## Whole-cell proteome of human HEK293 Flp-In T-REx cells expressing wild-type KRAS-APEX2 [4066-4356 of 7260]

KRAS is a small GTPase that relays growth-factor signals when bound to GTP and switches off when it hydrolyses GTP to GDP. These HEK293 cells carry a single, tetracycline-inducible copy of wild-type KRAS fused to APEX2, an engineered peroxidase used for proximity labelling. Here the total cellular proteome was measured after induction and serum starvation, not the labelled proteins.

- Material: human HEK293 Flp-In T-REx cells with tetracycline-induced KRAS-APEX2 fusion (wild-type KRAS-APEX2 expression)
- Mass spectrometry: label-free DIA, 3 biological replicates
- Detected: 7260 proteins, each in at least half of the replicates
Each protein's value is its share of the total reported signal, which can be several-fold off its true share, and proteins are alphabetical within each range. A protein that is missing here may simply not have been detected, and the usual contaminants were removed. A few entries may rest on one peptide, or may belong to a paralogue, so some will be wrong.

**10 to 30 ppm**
- ABCC4 (ATP-binding cassette sub-family C member 4)
- ABHD12 (Lysophosphatidylserine lipase ABHD12)
- ACOT8 (Acyl-coenzyme A thioesterase 8)
- ACP2 (Lysosomal acid phosphatase)
- ACSS1 (Acetyl-coenzyme A synthetase 2-like, mitochondrial)
- ACY1 (Aminoacylase-1)
- AGPAT2 (1-acyl-sn-glycerol-3-phosphate acyltransferase beta)
- AIDA (Axin interactor, dorsalization-associated protein)
- ANLN (Anillin)
- APLP2 (Amyloid beta precursor like protein 2)
- ARB2A (Cotranscriptional regulator ARB2A)
- ARHGAP35 (Rho GTPase-activating protein 35)
- ARHGEF12 (Rho guanine nucleotide exchange factor 12)
- ARHGEF6 (Rho guanine nucleotide exchange factor 6)
- ARMCX2 (Armadillo repeat-containing X-linked protein 2)
- ARMCX3 (Armadillo repeat-containing X-linked protein 3)
- ASDURF (ASNSD1 upstream open reading frame protein)
- ATAD2 (ATPase family AAA domain-containing protein 2)
- ATG4B (Cysteine protease ATG4B)
- ATR (Serine/threonine-protein kinase ATR)
- AURKA (Aurora kinase A)
- BAIAP2 (BAR/IMD domain-containing adapter protein 2)
- BOD1 (Biorientation of chromosomes in cell division protein 1)
- BOLA1 (BolA-like protein 1)
- BRMS1L (Breast cancer metastasis-suppressor 1-like protein)
- C1orf122 (Uncharacterized protein C1orf122)
- C5orf24 (UPF0461 protein C5orf24)
- CA8 (Carbonic anhydrase-related protein)
- CAMSAP3 (Calmodulin-regulated spectrin-associated protein 3)
- CCNB2 (G2/mitotic-specific cyclin-B2)
- CCNH (Cyclin-H)
- CCNT1/CCNT2 (Cyclin-T1)
- CDK5RAP1 (Mitochondrial tRNA methylthiotransferase CDK5RAP1)
- CDK6 (Cyclin-dependent kinase 6)
- CDKN2C (Cyclin-dependent kinase 4 inhibitor C)
- CGREF1 (Cell growth regulator with EF hand domain protein 1)
- CHEK1 (Serine/threonine-protein kinase Chk1)
- CHURC1 (Protein Churchill)
- CLIP1 (CAP-Gly domain-containing linker protein 1)
- CLN6 (Ceroid-lipofuscinosis neuronal protein 6)
- CNOT11 (CCR4-NOT transcription complex subunit 11)
- CNOT8 (CCR4-NOT transcription complex subunit 8)
- COMMD6 (COMM domain-containing protein 6)
- COMMD8 (COMM domain-containing protein 8)
- CORO1A (Coronin-1A)
- CRBN (Protein cereblon)
- CRIPT (Cysteine-rich PDZ-binding protein)
- CTCF (Transcriptional repressor CTCF)
- CTDP1 (RNA polymerase II subunit A C-terminal domain phosphatase)
- CUL7 (Cullin-7)
- DACH1 (Dachshund homolog 1)
- DCAKD (Dephospho-CoA kinase domain-containing protein)
- DDX51 (ATP-dependent RNA helicase DDX51)
- DENND10/DENND10P1 (DENN domain-containing protein 10)
- DENND1A (DENN domain-containing protein 1A)
- DERL3/DERL2 (Derlin-3)
- DFFB (DNA fragmentation factor subunit beta)
- DIAPH3 (Protein diaphanous homolog 3)
- DICER1 (Endoribonuclease Dicer)
- DLGAP5 (Disks large-associated protein 5)
- DNAJC10 (DnaJ homolog subfamily C member 10)
- DNAJC12 (DnaJ homolog subfamily C member 12)
- DNASE2 (Deoxyribonuclease-2-alpha)
- DONSON (Protein downstream neighbor of Son)
- DSCC1 (Sister chromatid cohesion protein DCC1)
- DUS2 (tRNA-dihydrouridine(20) synthase [NAD(P)+]-like)
- DXO (Decapping and exoribonuclease protein)
- DYRK1A/DYRK1B (Dual specificity tyrosine-phosphorylation-regulated kinase 1A)
- ECSIT (Evolutionarily conserved signaling intermediate in Toll pathway, mitochondrial)
- EFNB1 (Ephrin-B1)
- ELOF1 (Transcription elongation factor 1 homolog)
- EML5/EML6 (Echinoderm microtubule-associated protein-like 5)
- ENPP1 (Ectonucleotide pyrophosphatase/phosphodiesterase family member 1)
- EP400 (E1A-binding protein p400)
- ERCC5 (DNA excision repair protein ERCC-5)
- ERGIC2 (Endoplasmic reticulum-Golgi intermediate compartment protein 2)
- ETHE1 (Persulfide dioxygenase ETHE1, mitochondrial)
- ETNK1 (Ethanolamine kinase 1)
- EXOC1 (Exocyst complex component 1)
- EYA3 (Protein phosphatase EYA3)
- EZH2 (Histone-lysine N-methyltransferase EZH2)
- FAM241A (Uncharacterized protein FAM241A)
- FCHO2 (F-BAR domain only protein 2)
- FNBP1 (Formin-binding protein 1)
- FOXRED1 (FAD-dependent oxidoreductase domain-containing protein 1)
- FRA10AC1 (Protein FRA10AC1)
- FRYL (Protein furry homolog-like)
- FSAF1 (40S small subunit processome assembly factor 1)
- FTL (Ferritin light chain)
- GAK (Cyclin-G-associated kinase)
- GALT (Galactose-1-phosphate uridylyltransferase)
- GARRE1 (Granule associated Rac and RHOG effector protein 1)
- GCFC2 (Intron Large complex component GCFC2)
- GEMIN7 (Gem-associated protein 7)
- GHDC (GH3 domain-containing protein)
- GNA13 (Guanine nucleotide-binding protein subunit alpha-13)
- GNAQ (Guanine nucleotide-binding protein G(q) subunit alpha)
- GOSR1 (Golgi SNAP receptor complex member 1)
- GPATCH8 (G patch domain-containing protein 8)
- GRK2/GRK3 (Beta-adrenergic receptor kinase 1)
- GSTZ1 (Maleylacetoacetate isomerase)
- GTSE1 (G2 and S phase-expressed protein 1)
- GXYLT1 (Glucoside xylosyltransferase 1)
- HERC2 (E3 ubiquitin-protein ligase HERC2)
- HERC5 (E3 ISG15--protein ligase HERC5)
- HIP1R (Huntingtin-interacting protein 1-related protein)
- HMMR (Hyaluronan mediated motility receptor)
- HPCAL1/NCALD/HPCA (Hippocalcin-like protein 1)
- HRAS (GTPase HRas)
- HSD17B7 (3-keto-steroid reductase/17-beta-hydroxysteroid dehydrogenase 7)
- IMPACT (Protein IMPACT)
- INTS13 (Integrator complex subunit 13)
- INTS3 (Integrator complex subunit 3)
- INTS7 (Integrator complex subunit 7)
- IQCB1 (IQ calmodulin-binding motif-containing protein 1)
- IREB2 (Iron-responsive element-binding protein 2)
- ISCA1 (Iron-sulfur cluster assembly 1 homolog, mitochondrial)
- KANK2 (KN motif and ankyrin repeat domain-containing protein 2)
- KAT7 (Histone acetyltransferase KAT7)
- KAT8 (Histone acetyltransferase KAT8)
- KCT2 (Keratinocyte-associated transmembrane protein 2)
- KDELR1 (ER lumen protein-retaining receptor 1)
- KIAA0319L (Dyslexia-associated protein KIAA0319-like protein)
- KIF14 (Kinesin-like protein KIF14)
- KIF1B (Kinesin-like protein KIF1B)
- KIF7 (Kinesin-like protein KIF7)
- KNTC1 (Kinetochore-associated protein 1)
- KRTCAP2 (Dolichyl-diphosphooligosaccharide--protein glycosyltransferase subunit KCP2)
- LAMTOR2 (Ragulator complex protein LAMTOR2)
- LENG8 (Leukocyte receptor cluster member 8)
- LGALSL (Galectin-related protein)
- LRCH2 (Leucine-rich repeat and calponin homology domain-containing protein 2)
- LRRC1 (Leucine-rich repeat-containing protein 1)
- LRRC57 (Leucine-rich repeat-containing protein 57)
- LZTS2 (Leucine zipper putative tumor suppressor 2)
- MAL2 (Protein MAL2)
- MAN2A1 (Alpha-mannosidase 2)
- MAP2K7 (Dual specificity mitogen-activated protein kinase kinase 7)
- MAP3K21 (Mitogen-activated protein kinase kinase kinase 21)
- MAP7D2 (MAP7 domain-containing protein 2)
- MED1 (Mediator of RNA polymerase II transcription subunit 1)
- MED15 (Mediator of RNA polymerase II transcription subunit 15)
- MED25 (Mediator of RNA polymerase II transcription subunit 25)
- MED27 (Mediator of RNA polymerase II transcription subunit 27)
- MEN1 (Menin)
- MFGE8 (Lactadherin)
- MFN2 (Mitofusin-2)
- MIEF1 (Mitochondrial ribosome and complex I assembly factor AltMIEF1)
- MINPP1 (Multiple inositol polyphosphate phosphatase 1)
- MLH1 (DNA mismatch repair protein Mlh1)
- MOSPD2 (Motile sperm domain-containing protein 2)
- MPHOSPH8 (M-phase phosphoprotein 8)
- MT-CO1 (Cytochrome c oxidase subunit 1)
- MTMR6 (Phosphatidylinositol-3,5-bisphosphate 3-phosphatase MTMR6)
- MTRR (Methionine synthase reductase)
- MVK (Mevalonate kinase)
- NCOR1/NCOR2 (Nuclear receptor corepressor 1)
- NDUFAF7 (Protein arginine methyltransferase NDUFAF7, mitochondrial)
- NDUFB1 (NADH dehydrogenase [ubiquinone] 1 beta subcomplex subunit 1)
- NFATC2IP (NFATC2-interacting protein)
- NFIC (Nuclear factor 1 C-type)
- NISCH (Nischarin)
- NME7 (Nucleoside diphosphate kinase homolog 7)
- NSUN6 (tRNA (cytosine(72)-C(5))-methyltransferase NSUN6)
- NUDT16 (U8 snoRNA-decapping enzyme)
- NUDT2 (Bis(5'-nucleosyl)-tetraphosphatase [asymmetrical])
- NUSAP1 (Nucleolar and spindle-associated protein 1)
- OBSL1 (Obscurin-like protein 1)
- PANK2/PANK3 (Pantothenate kinase 2, mitochondrial)
- PARPBP (PCNA-interacting partner)
- PC (Pyruvate carboxylase, mitochondrial)
- PCYT2 (Ethanolamine-phosphate cytidylyltransferase)
- PDE6D (Retinal rod rhodopsin-sensitive cGMP 3',5'-cyclic phosphodiesterase subunit delta)
- PDIA5 (Protein disulfide-isomerase A5)
- PDZD11 (PDZ domain-containing protein 11)
- PFKFB3 (6-phosphofructo-2-kinase/fructose-2,6-bisphosphatase 3)
- PHF14 (PHD finger protein 14)
- PHF3 (PHD finger protein 3)
- PIAS2/PIAS3 (E3 SUMO-protein ligase PIAS2)
- PIGU (GPI-anchor transamidase component PIGU)
- PMAIP1 (Phorbol-12-myristate-13-acetate-induced protein 1)
- PNISR (Arginine/serine-rich protein PNISR)
- PNPLA2 (Patatin-like phospholipase domain-containing protein 2)
- POLE4 (DNA polymerase epsilon subunit 4)
- POLR1F (DNA-directed RNA polymerase I subunit RPA43)
- POLR3D (DNA-directed RNA polymerase III subunit RPC4)
- POLR3K (DNA-directed RNA polymerase III subunit RPC10)
- POLRMT (DNA-directed RNA polymerase, mitochondrial)
- POM121C/POM121/POMZP3 (Nuclear envelope pore membrane protein POM 121C)
- POP4 (Ribonuclease P protein subunit p29)
- POU3F2 (POU domain, class 3, transcription factor 2)
- PPP1R9B (Neurabin-2)
- PPP2R5E (Serine/threonine-protein phosphatase 2A 56 kDa regulatory subunit epsilon isoform)
- PPP3CC (Serine/threonine-protein phosphatase 2B catalytic subunit gamma isoform)
- PREPL (Prolyl endopeptidase-like)
- PRKAA2 (5'-AMP-activated protein kinase catalytic subunit alpha-2)
- PRKCD (Protein kinase C delta type)
- PRKCI (Protein kinase C iota type)
- PRKG1 (cGMP-dependent protein kinase 1)
- PRPSAP1 (Phosphoribosyl pyrophosphate synthase-associated protein 1)
- PRRC2B (Protein PRRC2B)
- PTER (N-acetyltaurine hydrolase)
- PTP4A2 (Protein tyrosine phosphatase type IVA 2)
- QRSL1 (Glutamyl-tRNA(Gln) amidotransferase subunit A, mitochondrial)
- RAB12 (Ras-related protein Rab-12)
- RAI14 (Ankycorbin)
- RASD1 (Dexamethasone-induced Ras-related protein 1)
- RB1 (Retinoblastoma-associated protein)
- RBM33 (RNA-binding protein 33)
- RBMX2 (RNA-binding motif protein, X-linked 2)
- RBP1 (Retinol-binding protein 1)
- RHOB (Rho-related GTP-binding protein RhoB)
- RNF214 (RING finger protein 214)
- RNGTT (mRNA-capping enzyme)
- ROR1 (Inactive tyrosine-protein kinase transmembrane receptor ROR1)
- RPAIN (RPA-interacting protein)
- RPAP1 (RNA polymerase II-associated protein 1)
- RPTOR (Regulatory-associated protein of mTOR)
- RTF2 (Replication termination factor 2)
- SAC3D1 (SAC3 domain-containing protein 1)
- SAP130 (Histone deacetylase complex subunit SAP130)
- SCAF11 (Protein SCAF11)
- SCRN3 (Secernin-3)
- SDHAF3 (Succinate dehydrogenase assembly factor 3, mitochondrial)
- SEC61A2 (Protein transport protein Sec61 subunit alpha isoform 2)
- SENP8 (Sentrin-specific protease 8)
- SEPTIN3 (Neuronal-specific septin-3)
- SFT2D3 (Vesicle transport protein SFT2C)
- SHCBP1 (SHC SH2 domain-binding protein 1)
- SLC1A3 (Excitatory amino acid transporter 1)
- SLC38A2 (Sodium-coupled neutral amino acid symporter 2)
- SLC4A2 (Anion exchange protein 2)
- SMIM8 (Small integral membrane protein 8)
- SMPD4 (Sphingomyelin phosphodiesterase 4)
- SMPDL3B (Acid sphingomyelinase-like phosphodiesterase 3b)
- SORBS1 (Sorbin and SH3 domain-containing protein 1)
- SORBS3 (Vinexin)
- SQLE (Squalene monooxygenase)
- SRR (Serine racemase)
- STAT5B (Signal transducer and activator of transcription 5B)
- STX5 (Syntaxin-5)
- STXBP1 (Syntaxin-binding protein 1)
- SUN1 (SUN domain-containing protein 1)
- SYNE2 (Nesprin-2)
- SYVN1 (E3 ubiquitin-protein ligase synoviolin)
- TAB1 (TGF-beta-activated kinase 1 and MAP3K7-binding protein 1)
- TAF10 (Transcription initiation factor TFIID subunit 10)
- TAF9/TAF9B (Transcription initiation factor TFIID subunit 9)
- TAP1 (Antigen peptide transporter 1)
- TAP2 (Antigen peptide transporter 2)
- TBC1D10B (TBC1 domain family member 10B)
- TBK1 (Serine/threonine-protein kinase TBK1)
- TEAD1 (Transcriptional enhancer factor TEF-1)
- TFB1M (Dimethyladenosine transferase 1, mitochondrial)
- TIMM29 (Mitochondrial import inner membrane translocase subunit Tim29)
- TIMMDC1 (Complex I assembly factor TIMMDC1, mitochondrial)
- TMEM126A (Transmembrane protein 126A)
- TMEM181 (Transmembrane protein 181)
- TMEM223 (Transmembrane protein 223)
- TMOD1 (Tropomodulin-1)
- TOLLIP (Toll-interacting protein)
- TONSL (Tonsoku-like protein)
- TOPBP1 (DNA topoisomerase 2-binding protein 1)
- TOR1B (Torsin-1B)
- TRAF2 (TNF receptor-associated factor 2)
- TRAPPC1 (Trafficking protein particle complex subunit 1)
- TRAPPC13 (Trafficking protein particle complex subunit 13)
- TRIM27 (Zinc finger protein RFP)
- TRIP12 (E3 ubiquitin-protein ligase TRIP12)
- TSEN15 (tRNA-splicing endonuclease subunit Sen15)
- TTC27 (Tetratricopeptide repeat protein 27)
- TTC38 (Tetratricopeptide repeat protein 38)
- TTC9C (Tetratricopeptide repeat protein 9C)
- TTI2 (TELO2-interacting protein 2)
- UBE2H (Ubiquitin-conjugating enzyme E2 H)
- UBE4B (Ubiquitin conjugation factor E4 B)
- UBXN6 (UBX domain-containing protein 6)
- URI1 (Unconventional prefoldin RPB5 interactor 1)
- USF2 (Upstream stimulatory factor 2)
- USP16 (Ubiquitin carboxyl-terminal hydrolase 16)
- USP47 (Ubiquitin carboxyl-terminal hydrolase 47)
- UTP11 (Probable U3 small nucleolar RNA-associated protein 11)
- VMP1 (Vacuole membrane protein 1)
- VPS26B (Vacuolar protein sorting-associated protein 26B)
- VPS33A (Vacuolar protein sorting-associated protein 33A)
- WASHC1/WASH3P/WASH2P/… (WASH complex subunit 1)
- WDFY1 (WD repeat and FYVE domain-containing protein 1)
- WIPF2 (WAS/WASL-interacting protein family member 2)
- YAF2 (YY1-associated factor 2)
- YIPF6 (Protein YIPF6)
- ZNF706 (Zinc finger protein 706)